== At5g60030, Uncharacterized protein, Arabidopsis thaliana [AT5G60030] ==

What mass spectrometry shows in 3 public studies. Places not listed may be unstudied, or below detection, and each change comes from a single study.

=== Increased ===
  ciaf1-1 mutant vs wild type Col-0 [leaves of mature rosette of Arabidopsis thaliana]: 1.5x (n=2)
  snap33-1 mutant vs wild type [12-day-old Arabidopsis thaliana seedlings]: 3x (n=3)

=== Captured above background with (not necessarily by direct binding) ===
  TurboID-ROP6 pull-down vs TurboID-YFP alone, both mock-treated [streptavidin pull-downs from 7-day-old Arabidopsis thaliana seedlings expressing TurboID-Venus-ROP6 vs streptavidin pull-downs from 7-day-old Arabidopsis thaliana seedlings expressing TurboID-YFP]: 4.4x (n=3)